== Plasmodium berghei conserved Plasmodium protein, unknown function (PBANKA_1214700) ==

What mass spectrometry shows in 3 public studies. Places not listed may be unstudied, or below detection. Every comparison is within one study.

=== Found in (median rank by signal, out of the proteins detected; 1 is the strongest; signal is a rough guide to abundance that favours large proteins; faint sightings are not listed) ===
* zygotes  rank 200 of 1200 (1 study)
* schizonts  rank 900 of 1800 (1 study)

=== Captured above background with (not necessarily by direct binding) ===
* mCherry-PP1c pull-down vs wild-type control pull-down [anti-RFP pull-downs from Plasmodium berghei ANKA schizonts]: 2.6-fold (n=5)